== Gallus gallus NP_001026348.2, transaldolase ==

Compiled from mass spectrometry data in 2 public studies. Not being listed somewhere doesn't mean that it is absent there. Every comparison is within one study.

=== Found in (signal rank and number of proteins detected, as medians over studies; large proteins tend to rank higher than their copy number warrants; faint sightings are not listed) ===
* DF-1 cells (Gallus gallus with Infectious bursal disease virus); rank 160 of 2900 (1 study)
* DF-1 cells; rank 180 of 2800 (1 study)
* egg tooth; rank 280 of 1400 (1 study)
* upper beak epithelium; rank 300 of 1500 (1 study)